# Mrpl52 (Large ribosomal subunit protein mL52) in Rattus norvegicus

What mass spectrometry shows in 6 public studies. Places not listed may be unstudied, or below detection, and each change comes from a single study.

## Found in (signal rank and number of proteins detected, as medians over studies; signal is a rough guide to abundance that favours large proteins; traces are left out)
- heart left ventricle: no. 2200 of 3900 (1 study)
- heart: no. 2400 of 4400 (2 studies, 1100 to 3700)
- INS-1E cells: no. 4900 of 10000 (1 study)
- neurointermediate lobe of pituitary: no. 5300 of 7800 (1 study)

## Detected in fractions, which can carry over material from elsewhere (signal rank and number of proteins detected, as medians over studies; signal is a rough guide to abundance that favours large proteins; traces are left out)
- INS-1E cells, membranes: no. 2500 of 9300 (1 study)

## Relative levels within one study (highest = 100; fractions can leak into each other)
- fractions of INS-1E cells: membranes 100, whole 32, nucleus 11

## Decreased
- neonatal rat ventricular myocytes in culture | Tbx18 transduction vs GFP transduction | 1.5× (n=5)

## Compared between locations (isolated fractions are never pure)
- Rattus norvegicus INS-1E cells | membrane fraction vs total lysate | 2.4× higher (n=3)
- Rattus norvegicus INS-1E cells | nucleus vs total lysate | 3.1× lower (n=3)